Title: Small molecules in serum of uninfected West African children, negative-ion reversed-phase LC-MS

Serum was taken from children aged 2 to 12 in rural Burkina Faso at enrolment, when they were free of Plasmodium falciparum infection. Methanol extracts were run on an untargeted reversed-phase UPLC-MS/MS method in negative ion mode, which captures acidic compounds such as fatty acids, sulfated conjugates, bile acids and steroid sulfates.

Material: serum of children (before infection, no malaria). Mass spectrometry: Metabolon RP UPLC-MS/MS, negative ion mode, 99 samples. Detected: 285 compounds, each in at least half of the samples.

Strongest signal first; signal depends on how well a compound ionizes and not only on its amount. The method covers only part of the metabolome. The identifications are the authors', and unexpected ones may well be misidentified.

Palmitic acid; Oleic acid or Vaccenic acid; Linoleic acid; Stearic acid; Palmitoleic acid; Arachidonic acid; Myristic acid; p-Cresol sulfate; Sulfate; DHA; Uric acid; FA 18:3; FA 17:0; FA 20:1; FA 20:2; Phenol sulfate; Azelaic acid; 1,5-Anhydroglucitol; Oxalic acid; FA 20:0; 4-Methyl-2-oxopentanoic acid; FA 20:3; Indoxyl sulfate; Uridine; Histidine; Hippuric acid.
3-Methyl-2-oxopentanoic acid; FA 22:5; Pyroglutamic acid; FA 22:4: detected in 95 of 99; 2-Hydroxypalmitic acid; Malic acid; FA 17:1; Hypoxanthine; 4-Vinylphenol sulfate; FA 14:1; Glycochenodeoxycholic acid; 12-HETE; FA 10:0; Phenylacetylglutamine; Aconitic acid; 3-Methyl-2-oxobutanoic acid; FA 8:0; FA 14:2; 4-Methylcatechol sulfate; FA 16:2; FA 10:1; Catechol sulfate; EPA; Glycerol; 13-HODE or 9-HODE; CMPF.
Pseudouridine; Nonadecanoic acid; 2-Hydroxystearic acid; Indolepropionic acid; 3-(4-Hydroxyphenyl)lactic acid; Tridecenedioic acid; Glycocholic acid; FA 22:1; Undecanedioic acid; Fibrinopeptide B (1-11); FA 12:1: detected in 92 of 99; Indolelactic acid; Octadecenedioic acid; Glycocholenic acid sulfate; 2,6-Dihydroxybenzoic acid; FA 12:2; Isovaleric acid; 2-Hydroxydecanoic acid; Hydroxy-CMPF; Glycolithocholic acid sulfate; Pantothenic acid; FA 6:0; FA 11:1; 12-HHTrE; Indoleacetic acid; 5,6-Dihydrouridine.
3-Hydroxyoleic acid: detected in 86 of 99; 3-Hydroxyisovaleric acid; Taurochenodeoxycholic acid: detected in 97 of 99; 7alpha-Hydroxy-3-oxo-4-cholestenoic acid; Stearidonic acid; 2,3-Dihydroxy-5-methylthio-4-pentenoic acid; N-Acetylthreonine; FA 22:2; 4-Ethylphenyl sulfate; 14-HDoHE or 17-HDoHE; N-Acetylaspartic acid; 12,13-DiHOME; N-Formylmethionine; Octadecadienedioic acid; 3-Phenylpropanoic acid; Hexadecanedioic acid; FA 7:0; 3beta-Hydroxy-5-cholestenoic acid; 3-Hydroxydecanoic acid; N-Acetylmethionine; Octadecanedioic acid: detected in 97 of 99; Inosine; 3-Hydroxydodecanoic acid; Fibrinopeptide B (1-13); Glu-Gly-Asn-Val; N-Acetyl-2-aminooctanoic acid.
4-Allylphenol sulfate; 9,10-DiHOME: detected in 96 of 99; Dodecanedioic acid; 3-Hydroxyoctanoic acid; 2-Naphthol sulfate; Guaiacol sulfate; Glycochenodeoxycholic acid 3-sulfate: detected in 98 of 99; 2-Hydroxyoctanoic acid; Pregnenediol sulfate; Benzoic acid; Pregnenetriol disulfate; FA 20:1;DC; 3beta,7alpha-Dihydroxy-5-cholestenoic acid; Phenyllactic acid; 4-Pyridoxic acid; o-Cresol sulfate; Thromboxane B2: detected in 98 of 99; Taurocholenate sulfate; DHEA sulfate: detected in 98 of 99; Taurocholic acid: detected in 93 of 99; 6-Hydroxyindole sulfate; Fibrinopeptide B (1-12); O-Sulfotyrosine; 8-Hydroxyoctanoic acid: detected in 91 of 99; Cortisol; 3-Methylcatechol sulfate: detected in 98 of 99.
5-Methyluridine; Tetradecanedioic acid; Valeric acid: detected in 98 of 99; N-Acetyl-beta-alanine: detected in 98 of 99; 3-Methoxycatechol sulfate: detected in 95 of 99; 2-Hydroxynervonic acid: detected in 93 of 99; Glycoursodeoxycholic acid: detected in 97 of 99; Eicosanedioic acid; Dopamine 3-O-sulfate; Fibrinopeptide A, des-ala(1): detected in 98 of 99; 4-Hydroxyhippuric acid; S-Methylcysteine; Cinnamoylglycine: detected in 97 of 99; Methyl glucopyranoside; 2,4-Dimethylphenol sulfate or 2,5-Dimethylphenol sulfate; 3-Hydroxypyridine sulfate; 3-Hydroxy-2-ethylpropionic acid; Taurolithocholic acid 3-sulfate: detected in 98 of 99; Methylnaphthyl sulfate; 2-Hydroxy-3-methylvaleric acid; Cholic acid: detected in 95 of 99; N-Acetyltaurine; 3-Hydroxyhexanoic acid; 2-Hydroxyisocaproic acid; 2,3-Dihydroxy-2-methylbutyric acid: detected in 93 of 99; 2-Hydroxyfluorene sulfate.
Androstenediol disulfate: detected in 95 of 99; Glycodeoxycholic acid 3-sulfate: detected in 90 of 99; 2-Methylcitric acid or Homocitric acid; Pregnenetriol sulfate; Oleoyl ethanolamide: detected in 98 of 99; 6-Oxopiperidine-2-carboxylic acid; 5-Hydroxyhexanoic acid: detected in 98 of 99; N-delta-Acetylornithine; 5alpha-Pregnane-3beta,20alpha-diol disulfate; FA 12:1;DC; Isoleucylglycine; FA 16:1;DC: detected in 98 of 99; LPG 18:2: detected in 98 of 99; Fibrinopeptide A (2-15): detected in 85 of 99; 4-Hydroxyphenylpyruvic acid; Pregnenolone sulfate: detected in 93 of 99; N-Palmitoylserine: detected in 65 of 99; Valylglycine: detected in 93 of 99; 2'-Deoxyuridine; N6-Acetyllysine; Hexanoylglutamine: detected in 97 of 99; N-Palmitoylglycine: detected in 93 of 99; 4-Acetamidobutanoic acid; gamma-CEHC; Methyl 4-hydroxybenzoate sulfate: detected in 95 of 99; N-Acetylcarnosine.
N-Acetylvaline; Acisoga; 6-Bromotryptophan: detected in 98 of 99; Dihydrothymine; Kynurenic acid; Glycochenodeoxycholic acid glucuronide: detected in 96 of 99; Propionylglycine: detected in 93 of 99; 2-Hydroxyhexanoic acid: detected in 97 of 99; 4-Hydroxyphenylacetic acid: detected in 81 of 99; Thyroxine: detected in 98 of 99; Cortisone; Glycohyocholic acid: detected in 90 of 99; 3-Hydroxydodecanedioic acid: detected in 79 of 99; N-Stearoylserine; C-Glycosyltryptophan; N-Linoleoylserine: detected in 90 of 99; 1-Carboxyethylvaline; Glycomuricholic acid: detected in 93 of 99; Tetradecadienedioic acid: detected in 82 of 99; 16alpha-Hydroxy-DHEA 3-sulfate: detected in 79 of 99; 1-Carboxyethylphenylalanine; Phenylacetic acid: detected in 94 of 99; Pyrraline: detected in 86 of 99; Sucrose: detected in 92 of 99; Isoursodeoxycholic acid: detected in 94 of 99; Vanillylmandelic acid.
N-Acetylphenylalanine; N-Oleoylserine: detected in 83 of 99; N-Acetylleucine; p-Cresol glucuronide: detected in 81 of 99; Lithocholic acid sulfate: detected in 92 of 99; Taurochenodeoxycholic acid 3-sulfate: detected in 82 of 99; N-Formylphenylalanine; 3-Hydroxyhippuric acid: detected in 92 of 99; Tartronic acid: detected in 81 of 99; Fibrinopeptide A (5-16): detected in 92 of 99; LPG 16:0: detected in 69 of 99; gamma-Glutamylvaline; beta-Citrylglutamic acid; Fibrinopeptide A (3-16): detected in 94 of 99; Isobutyrylglycine: detected in 84 of 99; N-Stearoyltaurine: detected in 93 of 99; N-Acetylaspartylglutamic acid; N-Linoleoyltaurine: detected in 75 of 99; Dihydrouracil: detected in 82 of 99; N-Formylanthranilic acid: detected in 96 of 99; Vanillactic acid; Androsterone sulfate: detected in 81 of 99; Glycolithocholic acid: detected in 65 of 99; LPG 18:0: detected in 80 of 99; N-Acetylisoleucine; 2-Aminophenol sulfate: detected in 95 of 99.
2-Furoylglycine: detected in 70 of 99; gamma-Glutamyltyrosine; Tauromuricholic acid: detected in 79 of 99; 4-Methylguaiacol sulfate: detected in 84 of 99; 2-Hydroxybehenic acid: detected in 57 of 99; 3-(3-Hydroxyphenyl)propionic acid: detected in 60 of 99; Hexanoylglycine: detected in 79 of 99; 1,2,3-Benzenetriol sulfate: detected in 72 of 99; 2'-O-Methyluridine; Indolepropionylglycine: detected in 80 of 99; N-Acetyltyrosine: detected in 82 of 99; Dopamine 4-sulfate: detected in 87 of 99; 21-Hydroxypregnenolone disulfate: detected in 74 of 99; Tyramine O-sulfate: detected in 88 of 99; 2-Aminoadipic acid: detected in 81 of 99; 4-Vinylguaiacol sulfate: detected in 69 of 99; Hydroquinone sulfate: detected in 73 of 99; 2-Ethylphenyl sulfate: detected in 86 of 99; 7-Hydroxyindole sulfate: detected in 81 of 99; Thymol sulfate: detected in 62 of 99; Androstenediol monosulfate: detected in 75 of 99; 1-Carboxyethylleucine: detected in 86 of 99; N6-Carbamoylthreonyladenosine; Homovanillic acid: detected in 88 of 99; 4-Acetylphenol sulfate: detected in 86 of 99; 5alpha-Pregnane-3beta,20alpha-diol monosulfate: detected in 78 of 99.
Threonylphenylalanine: detected in 91 of 99; Isovalerylglycine: detected in 50 of 99; 3-Methoxytyramine sulfate: detected in 97 of 99; 4-Hydroxycoumarin: detected in 69 of 99; 5-Hydroxyindoleacetic acid: detected in 89 of 99; Phenylacetylglutamic acid: detected in 62 of 99; Taurodeoxycholic acid 3-sulfate: detected in 57 of 99; 3beta-Hydroxy-5-cholenoic acid: detected in 71 of 99; 3-Acetylphenol sulfate: detected in 86 of 99; Indole-3-carboxylic acid: detected in 89 of 99; Perfluorooctanoic acid: detected in 71 of 99; N2,N5-Diacetylornithine: detected in 81 of 99; 1-Carboxyethylisoleucine: detected in 73 of 99; 5-Hydroxyindole sulfate: detected in 63 of 99; S-Adenosylhomocysteine: detected in 85 of 99; Xanthosine: detected in 80 of 99; Eugenol sulfate: detected in 55 of 99; 4-Hydroxyphenylacetylglutamine: detected in 58 of 99; 3-(3-Amino-3-carboxypropyl)uridine: detected in 93 of 99; Phenol glucuronide: detected in 66 of 99; Corticosterone: detected in 57 of 99; 1-Hydroxy-2-naphthoic acid: detected in 58 of 99; 1-Carboxyethyltyrosine: detected in 63 of 99; N6-Succinyladenosine: detected in 56 of 99; N4-Acetylcytidine: detected in 56 of 99.

Free long-chain fatty acids dominate, with palmitic, oleic or vaccenic, linoleic and stearic acids far ahead of other compounds. Gut microbial products conjugated in the liver, such as p-cresol sulfate, phenol sulfate and indoxyl sulfate, rank high. Fibrinopeptides are present because serum is obtained after clotting, which cleaves them from fibrinogen.